# Mus musculus Thioredoxin domain-containing protein 11 (Txndc11)

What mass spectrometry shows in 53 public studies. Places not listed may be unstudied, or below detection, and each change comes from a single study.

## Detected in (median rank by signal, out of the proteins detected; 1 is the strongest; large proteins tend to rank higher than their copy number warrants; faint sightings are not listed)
- small intestine — rank 2200 of 6900 (1 study)
- femur — rank 2200 of 6200 (1 study)
- forearm bone — rank 2300 of 6400 (1 study)
- pancreas — rank 2500 of 7400 (2 studies, 2300 to 2800)
- pelvis — rank 2400 of 6100 (1 study)
- colon epithelial cells — rank 3300 of 7300 (2 studies)
- intestinal crypts — rank 2500 of 4100 (1 study)
- Th17 cells — rank 3100 of 6000 (1 study)
- calvaria — rank 2700 of 4600 (1 study)
- colon epithelium (Mus musculus with Citrobacter rodentium) — rank 3200 of 6300 (1 study)
- subcutaneous adipose tissue — rank 3800 of 8700 (1 study)
- CD8+ T cells — rank 3800 of 7700 (1 study)
- cortical neurons — rank 4100 of 8600 (1 study)
- visceral adipose tissue — rank 4200 of 8700 (1 study)
- MIN6 cells — rank 4100 of 8300 (1 study)
- full-grown oocytes — rank 2900 of 4200 (1 study)
- NIH-3T3 cells — rank 3900 of 6800 (1 study)
- hepatocytes — rank 4200 of 7700 (2 studies, 4100 to 4200)
- pancreatic islets — rank 4200 of 7200 (2 studies, 3800 to 4600)
- brown adipose tissue — rank 4400 of 7900 (1 study)
- hepatoma cells — rank 4700 of 8600 (1 study)
- liver — rank 4200 of 7000 (12 studies, middle half 2900 to 5200)
- liver sinusoidal endothelial cells — rank 4100 of 6500 (1 study)
- lung — rank 5100 of 9700 (1 study)
- brain — rank 4100 of 6000 (3 studies, 2800 to 7200)
- colon — rank 5400 of 9400 (2 studies, 5200 to 5600)
- B cells — rank 4800 of 7500 (1 study)
- embryonic fibroblasts — rank 4700 of 6700 (1 study)
- kidney — rank 5900 of 11000 (1 study)
- intestinal epithelial cells — rank 4900 of 7300 (1 study)
- spinal cord macrophages — rank 5400 of 8400 (1 study)
- blood progenitor cells — rank 5500 of 8300 (1 study)
- primary neurons — rank 6100 of 9200 (1 study)

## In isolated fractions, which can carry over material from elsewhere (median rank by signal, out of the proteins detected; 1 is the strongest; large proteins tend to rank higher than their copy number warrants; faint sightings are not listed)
- primary hepatocytes, culture medium — rank 790 of 2900 (1 study)
- bone marrow, membranes — rank 2700 of 8900 (1 study)

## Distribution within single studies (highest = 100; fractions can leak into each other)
- liver 100, kidney 72, brain 42
- fractions of 4T1 cells: motile vesicles 100, 2800 g pellet 25, blebbisomes 23, large extracellular vesicles 10, down to small extracellular vesicles 6

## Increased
- primary B cells from mouse lymph nodes; activated vs naive: quantified only in Activated control (n=3)
- single pre-implantation mouse embryos; mTOR inhibitor (5 days) vs normal E4.5: 3.4-fold (n=4)
- cultured Kras-driven mouse cancer cells (PMXS vector control line); 24 h starvation vs untreated: 1.3-fold (n=3)
- primary CD4+ T cells from mice transduced with an empty vector; CD3/CD28 activation for 24 h vs non-stimulated, empty vector: 1.9-fold (n=4)
- primary CD4+ T cells from mice transduced with an empty vector; CD3/CD28 activation for 48 h vs non-stimulated, empty vector: 2.2-fold (n=4)
- EpCAM+ colonic epithelial cells sorted from distal colon of C57BL/6 mice; wild-type C. rodentium-attached cells (6 dpi) vs uninfected: 1.7-fold (n=3)
- EpCAM+ colonic epithelial cells sorted from distal colon of C57BL/6 mice; CRM12 C. rodentium-attached cells (6 dpi) vs uninfected: 1.7-fold (n=3)
- intestinal epithelial cells isolated from the colon of mice; wild-type Citrobacter rodentium infection vs uninfected: 1.5-fold (n=2)
- quiescent primary lung fibroblasts from mice, grown to confluence in culture; 32 °C vs 37 °C, both in 350 mOsm/l medium: 1.6-fold (n=2)
- mouse NIH/3T3 fibroblasts; cycloheximide vs control: 1.6-fold (n=4)
- sorted male germ cells from mouse testis; zygotene vs leptotene spermatocytes: quantified only in Zygotene (n=3)

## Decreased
- liver of mice; with gut microbiota vs germ-free, both fed high oleic safflower oil diet: 1.9-fold (n=5)
- allograft tumors of mouse melanoma cells grown in C57BL/6 mice; Ndufs4 knockout vs non-targeting control: 1.3-fold (n=4)
- oocyte-like cells (mini-oocytes) induced in culture from mouse embryonic stem cells vs fully grown oocytes collected from ovaries of mice; 4F mini-oocytes (day 21) vs in vivo fully grown oocytes: 2.4-fold (n=3)
- pancreas of mice; cerulein-induced acute pancreatitis vs sham: 1.9-fold (n=6)
- sorted male germ cells from mouse testis; early pachytene vs zygotene spermatocytes: 2-fold (n=3)

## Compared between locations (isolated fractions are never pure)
- extracellular vesicles from mouse 4T1 breast cancer cells; MoVes vs small EVs: 19-fold higher (n=3)
- extracellular vesicles from mouse 4T1 breast cancer cells; MoVes vs large EVs: 8.4-fold higher (n=3)
- Mus musculus; liver vs brain: 2.4-fold higher (n=2)

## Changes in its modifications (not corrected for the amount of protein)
- S15 phosphorylation (Q8K2W3): quiescent primary lung fibroblasts from mice, grown to confluence in culture; 32 °C vs 37 °C, both in 350 mOsm/l medium: 3.3-fold higher (n=2)